## PADG_01267 40S ribosomal protein S11 in Paracoccidioides brasiliensis

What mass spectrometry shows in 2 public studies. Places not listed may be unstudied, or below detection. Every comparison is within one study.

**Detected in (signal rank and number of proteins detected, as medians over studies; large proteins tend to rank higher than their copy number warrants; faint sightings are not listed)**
- cultured cells | rank 520 of 1800 (1 study)
- yeast cells | rank 810 of 1200 (1 study)

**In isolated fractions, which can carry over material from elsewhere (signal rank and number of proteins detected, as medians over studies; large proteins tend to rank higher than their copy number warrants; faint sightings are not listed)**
- cultured cells, extracellular vesicles | rank 110 of 660 (1 study)